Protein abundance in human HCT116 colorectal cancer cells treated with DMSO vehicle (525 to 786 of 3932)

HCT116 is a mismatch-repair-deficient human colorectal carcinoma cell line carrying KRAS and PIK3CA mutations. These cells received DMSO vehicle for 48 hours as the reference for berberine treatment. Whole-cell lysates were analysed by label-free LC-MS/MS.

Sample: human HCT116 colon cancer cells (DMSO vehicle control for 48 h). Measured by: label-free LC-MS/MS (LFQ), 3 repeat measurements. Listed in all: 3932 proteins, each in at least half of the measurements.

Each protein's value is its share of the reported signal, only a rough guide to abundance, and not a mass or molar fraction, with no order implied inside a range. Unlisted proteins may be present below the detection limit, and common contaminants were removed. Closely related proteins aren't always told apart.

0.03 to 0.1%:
• ACADVL – Very long-chain specific acyl-CoA dehydrogenase, mitochondrial
• AHSA1 – Activator of 90 kDa heat shock protein ATPase homolog 1
• ATP5PD – ATP synthase peripheral stalk subunit d, mitochondrial
• CRABP2 – Cellular retinoic acid-binding protein 2
• CSTB – Cystatin-B
• CTTN – Src substrate cortactin
• DDX1 – ATP-dependent RNA helicase DDX1
• DDX17 – Probable ATP-dependent RNA helicase DDX17
• EIF3F – Eukaryotic translation initiation factor 3 subunit F
• ETFA – Electron transfer flavoprotein subunit alpha, mitochondrial
• FH – Fumarate hydratase, mitochondrial
• FKBP1A – Peptidyl-prolyl cis-trans isomerase FKBP1A
• GFPT1 – Glutamine--fructose-6-phosphate aminotransferase [isomerizing] 1
• HSD17B10 – 3-hydroxyacyl-CoA dehydrogenase type-2
• HSD17B4 – Peroxisomal multifunctional enzyme type 2
• KPNA2 – Importin subunit alpha-1
• MAPRE1 – Microtubule-associated protein RP/EB family member 1
• PFKL – ATP-dependent 6-phosphofructokinase, liver type
• PFKM – ATP-dependent 6-phosphofructokinase, muscle type
• PNP – Purine nucleoside phosphorylase
• PSMB5 – Proteasome subunit beta type-5
• PSME1 – Proteasome activator complex subunit 1
• RNH1 – Ribonuclease inhibitor
• RPS21 – Small ribosomal subunit protein eS21
• RPS24 – Small ribosomal subunit protein eS24
• SEPTIN2 – Septin-2
• SMARCA5 – SWI/SNF-related matrix-associated actin-dependent regulator of chromatin subfamily A member 5
• SRSF2 – Serine/arginine-rich splicing factor 2
• STMN1 – Stathmin
• SUB1 – Activated RNA polymerase II transcriptional coactivator p15
• TRIM25 – E3 ubiquitin/ISG15 ligase TRIM25
• USP5 – Ubiquitin carboxyl-terminal hydrolase 5
• VAPA – Vesicle-associated membrane protein-associated protein A
• VPS35 – Vacuolar protein sorting-associated protein 35
• YWHAH – 14-3-3 protein eta

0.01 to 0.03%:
• ACIN1 – Apoptotic chromatin condensation inducer in the nucleus
• ACOT7 – Cytosolic acyl coenzyme A thioester hydrolase
• ACSL5 – Long-chain-fatty-acid--CoA ligase 5
• ADAR – Double-stranded RNA-specific adenosine deaminase
• ADIRF – Adipogenesis regulatory factor
• ALDH18A1 – Delta-1-pyrroline-5-carboxylate synthase
• ALDH7A1 – Alpha-aminoadipic semialdehyde dehydrogenase
• ALDH9A1 – 4-trimethylaminobutyraldehyde dehydrogenase
• ANP32B – Acidic leucine-rich nuclear phosphoprotein 32 family member B
• ANP32E – Acidic leucine-rich nuclear phosphoprotein 32 family member E
• ANXA11 – Annexin A11
• AP2A1 – AP-2 complex subunit alpha-1
• APEH – Acylamino-acid-releasing enzyme
• API5 – Apoptosis inhibitor 5
• APRT – Adenine phosphoribosyltransferase
• ARCN1 – Coatomer subunit delta
• ARF4 – ADP-ribosylation factor 4
• ARPC1B – Actin-related protein 2/3 complex subunit 1B
• ARPC2 – Actin-related protein 2/3 complex subunit 2
• ASPH – Aspartyl/asparaginyl beta-hydroxylase
• ATAD3A – ATPase family AAA domain-containing protein 3A
• ATP5F1D – ATP synthase F(1) complex subunit delta, mitochondrial
• ATP5PB – ATP synthase peripheral stalk subunit b, mitochondrial
• ATP5PO – ATP synthase peripheral stalk subunit OSCP, mitochondrial
• ATP6V1A – V-type proton ATPase catalytic subunit A
• BAG2 – BAG family molecular chaperone regulator 2
• BCAP31 – B-cell receptor-associated protein 31
• BCCIP – BRCA2 and CDKN1A-interacting protein
• BLVRB – Flavin reductase (NADPH)
• BRIX1 – Ribosome biogenesis protein BRX1 homolog
• BTF3 – Transcription factor BTF3
• BUB3 – Mitotic checkpoint protein BUB3
• CAPN2 – Calpain-2 catalytic subunit
• CAPNS1 – Calpain small subunit 1
• CAPZA1 – F-actin-capping protein subunit alpha-1
• CAPZB – F-actin-capping protein subunit beta
• CDK1 – Cyclin-dependent kinase 1
• CKAP4 – Cytoskeleton-associated protein 4
• CNDP2 – Cytosolic non-specific dipeptidase
• CNN3 – Calponin-3
• COMT – Catechol O-methyltransferase
• COPB1 – Coatomer subunit beta
• COPB2 – Coatomer subunit beta'
• CORO1C – Coronin-1C
• COX4I1 – Cytochrome c oxidase subunit 4 isoform 1, mitochondrial
• COX5A – Cytochrome c oxidase subunit 5A, mitochondrial
• COX5B – Cytochrome c oxidase subunit 5B, mitochondrial
• CSDE1 – Cold shock domain-containing protein E1
• CSNK2A1/CSNK2A3 – Casein kinase II subunit alpha
• CSRP1 – Cysteine and glycine-rich protein 1
• CTPS1 – CTP synthase 1
• CYB5R3 – NADH-cytochrome b5 reductase 3
• CYC1 – Cytochrome c1, heme protein, mitochondrial
• DBI – Acyl-CoA-binding protein
• DDT/DDTL – D-dopachrome decarboxylase
• DDX18 – ATP-dependent RNA helicase DDX18
• DDX42 – ATP-dependent RNA helicase DDX42
• DDX6 – Probable ATP-dependent RNA helicase DDX6
• DIAPH1 – Protein diaphanous homolog 1
• DLD – Dihydrolipoyl dehydrogenase, mitochondrial
• DNAJA1 – DnaJ homolog subfamily A member 1
• DNAJA2 – DnaJ homolog subfamily A member 2
• DNAJB1 – DnaJ homolog subfamily B member 1
• DNMT1 – DNA (cytosine-5)-methyltransferase 1
• DPYSL2 – Dihydropyrimidinase-related protein 2
• DSC2 – Desmocollin-2
• DSTN – Destrin
• DUT – Deoxyuridine 5'-triphosphate nucleotidohydrolase, mitochondrial
• ECHS1 – Enoyl-CoA hydratase, mitochondrial
• EIF3G – Eukaryotic translation initiation factor 3 subunit G
• EIF3M – Eukaryotic translation initiation factor 3 subunit M
• EIF4G2 – Eukaryotic translation initiation factor 4 gamma 2
• ELAVL1 – ELAV-like protein 1
• ELOB – Elongin-B
• EPB41L2 – Band 4.1-like protein 2
• ERH – Enhancer of rudimentary homolog
• ERP29 – Endoplasmic reticulum resident protein 29
• ESD – S-formylglutathione hydrolase
• ETF1 – Eukaryotic peptide chain release factor subunit 1
• ETFB – Electron transfer flavoprotein subunit beta
• FARSA – Phenylalanine--tRNA ligase alpha subunit
• FAT1 – Protocadherin Fat 1
• FLNC – Filamin-C
• FXR1 – RNA-binding protein FXR1
• GLOD4 – Glyoxalase domain-containing protein 4
• GNAI2 – Guanine nucleotide-binding protein G(i) subunit alpha-2
• GPD2 – Glycerol-3-phosphate dehydrogenase, mitochondrial
• GRPEL1 – GrpE protein homolog 1, mitochondrial
• GSPT1 – Eukaryotic peptide chain release factor GTP-binding subunit ERF3A
• GTPBP4 – GTP-binding protein 4
• H2AX/H2AC1 – Histone H2AX
• HARS1 – Histidine--tRNA ligase, cytoplasmic
• HDAC1 – Histone deacetylase 1
• HDLBP – Vigilin
• HEATR1 – HEAT repeat-containing protein 1
• HLA-A – HLA class I histocompatibility antigen, A alpha chain
• HMGN2/HMGN3 – Non-histone chromosomal protein HMG-17
• HNRNPH3 – Heterogeneous nuclear ribonucleoprotein H3
• HNRNPUL1 – Heterogeneous nuclear ribonucleoprotein U-like protein 1
• HNRNPUL2 – Heterogeneous nuclear ribonucleoprotein U-like protein 2
• HP1BP3 – Heterochromatin protein 1-binding protein 3
• HPRT1 – Hypoxanthine-guanine phosphoribosyltransferase
• HSP90AB4P – Putative heat shock protein HSP 90-beta 4
• ISYNA1 – Inositol-3-phosphate synthase 1
• ITGB4 – Integrin beta-4
• ITPRID2 – Protein ITPRID2
• JUP – Junction plakoglobin
• KIF23 – Kinesin-like protein KIF23
• KTN1 – Kinectin
• LAP3 – Cytosol aminopeptidase
• LIMA1 – LIM domain and actin-binding protein 1
• LONP1 – Lon protease homolog, mitochondrial
• LUC7L2 – Putative RNA-binding protein Luc7-like 2
• LYAR – Cell growth-regulating nucleolar protein
• MAGEB2 – Melanoma-associated antigen B2
• MARS1 – Methionine--tRNA ligase, cytoplasmic
• METAP1 – Methionine aminopeptidase 1
• MRPL12 – Large ribosomal subunit protein bL12m
• MRPL13 – Large ribosomal subunit protein uL13m
• MRTO4 – mRNA turnover protein 4 homolog
• MYBBP1A – Myb-binding protein 1A
• MYH10 – Myosin-10
• MYO1C – Unconventional myosin-Ic
• MYO6 – Unconventional myosin-VI
• NAMPT – Nicotinamide phosphoribosyltransferase
• NAP1L4 – Nucleosome assembly protein 1-like 4
• NAT10 – RNA cytidine acetyltransferase
• NDUFS1 – NADH-ubiquinone oxidoreductase 75 kDa subunit, mitochondrial
• NOP2 – 28S rRNA (cytosine(4447)-C(5))-methyltransferase
• NUDT21 – Cleavage and polyadenylation specificity factor subunit 5
• NUDT4B – Diphosphoinositol polyphosphate phosphohydrolase NUDT4B
• NUDT5 – ADP-sugar pyrophosphatase
• NUP155 – Nuclear pore complex protein Nup155
• NUP93 – Nuclear pore complex protein Nup93
• NUTF2 – Nuclear transport factor 2
• PABPC4 – Polyadenylate-binding protein 4
• PAFAH1B2 – Platelet-activating factor acetylhydrolase IB subunit alpha2
• PAPSS1 – Bifunctional 3'-phosphoadenosine 5'-phosphosulfate synthase 1
• PDAP1 – 28 kDa heat- and acid-stable phosphoprotein
• PDCD11 – Protein RRP5 homolog
• PDLIM5 – PDZ and LIM domain protein 5
• PLS3 – Plastin-3
• PPID – Peptidyl-prolyl cis-trans isomerase D
• PPM1G – Protein phosphatase 1G
• PPP2CA – Serine/threonine-protein phosphatase 2A catalytic subunit alpha isoform
• PREP – Prolyl endopeptidase
• PRMT5 – Protein arginine N-methyltransferase 5
• PRPS2 – Ribose-phosphate pyrophosphokinase 2
• PSIP1 – PC4 and SFRS1-interacting protein
• PSMA2 – Proteasome subunit alpha type-2
• PSMA3 – Proteasome subunit alpha type-3
• PSMB1 – Proteasome subunit beta type-1
• PSMB3 – Proteasome subunit beta type-3
• PSMB7 – Proteasome subunit beta type-7
• PSMC3 – 26S proteasome regulatory subunit 6A
• PSMC6 – 26S proteasome regulatory subunit 10B
• PSMD12 – 26S proteasome non-ATPase regulatory subunit 12
• PSMD6 – 26S proteasome non-ATPase regulatory subunit 6
• PSMD7 – 26S proteasome non-ATPase regulatory subunit 7
• PSME2 – Proteasome activator complex subunit 2
• RAB14 – Ras-related protein Rab-14
• RAB5C – Ras-related protein Rab-5C
• RAC1/RAC3 – Ras-related C3 botulinum toxin substrate 1
• RALY – RNA-binding protein Raly
• RANGAP1 – Ran GTPase-activating protein 1
• RBBP7 – Histone-binding protein RBBP7
• RBM8A – RNA-binding protein 8A
• RBP1 – Retinol-binding protein 1
• RCN1 – Reticulocalbin-1
• RPL29 – Large ribosomal subunit protein eL29
• RPL36AL – Ribosomal protein eL42-like
• RPL37A – Large ribosomal subunit protein eL43
• RPS15 – Small ribosomal subunit protein uS19
• RRM1 – Ribonucleoside-diphosphate reductase large subunit
• RRP9 – U3 small nucleolar RNA-interacting protein 2
• RTCB – RNA-splicing ligase RtcB homolog
• RTN4 – Reticulon-4
• SARS1 – Serine--tRNA ligase, cytoplasmic
• SEPTIN7 – Septin-7
• SERPINB1 – Leukocyte elastase inhibitor
• SF1 – Splicing factor 1
• SFXN1 – Sideroflexin-1
• SKP1 – S-phase kinase-associated protein 1
• SMC3 – Structural maintenance of chromosomes protein 3
• SNRPD1 – Small nuclear ribonucleoprotein Sm D1
• SNRPE – Small nuclear ribonucleoprotein E
• SRP9 – Signal recognition particle 9 kDa protein
• SRRM2 – Serine/arginine repetitive matrix protein 2
• SRRT – Serrate RNA effector molecule homolog
• SRSF3 – Serine/arginine-rich splicing factor 3
• SRSF6 – Serine/arginine-rich splicing factor 6
• SRSF9 – Serine/arginine-rich splicing factor 9
• SSBP1 – Single-stranded DNA-binding protein, mitochondrial
• STOML2 – Stomatin-like protein 2, mitochondrial
• SUGT1 – Protein SGT1 homolog
• TAF15 – TATA-binding protein-associated factor 2N
• TARDBP – TAR DNA-binding protein 43
• TES – Testin
• TFRC – Transferrin receptor protein 1
• TMED10 – Transmembrane emp24 domain-containing protein 10
• TNPO1 – Transportin-1
• TOMM70 – Mitochondrial import receptor subunit TOM70
• TRIM72 – Tripartite motif-containing protein 72
• TSN – Translin
• TTLL12 – Tubulin--tyrosine ligase-like protein 12
• TUBA1A/TUBA3D/TUBA3C/… – Tubulin alpha-1A chain
• TUBB3 – Tubulin beta-3 chain
• TWF2 – Twinfilin-2
• TXNL1 – Thioredoxin-like protein 1
• TXNRD1 – Thioredoxin reductase 1, cytoplasmic
• UBAP2L – Ubiquitin-associated protein 2-like
• UBE2I – SUMO-conjugating enzyme UBC9
• UBE2L3/UBE2L5 – Ubiquitin-conjugating enzyme E2 L3
• UBQLN1 – Ubiquilin-1
• UBR4 – E3 ubiquitin-protein ligase UBR4
• UGDH – UDP-glucose 6-dehydrogenase
• UGGT1 – UDP-glucose:glycoprotein glucosyltransferase 1
• UPF1 – Regulator of nonsense transcripts 1
• UQCRFS1/UQCRFS1P1 – Cytochrome b-c1 complex subunit Rieske, mitochondrial
• UQCRH – Cytochrome b-c1 complex subunit 6, mitochondrial
• USO1 – General vesicular transport factor p115
• USP7 – Ubiquitin carboxyl-terminal hydrolase 7
• VAT1 – Synaptic vesicle membrane protein VAT-1 homolog
• VDAC3 – Non-selective voltage-gated ion channel VDAC3
• WARS1 – Tryptophan--tRNA ligase, cytoplasmic
• WDR12 – Ribosome biogenesis protein WDR12
• XRN2 – 5'-3' exoribonuclease 2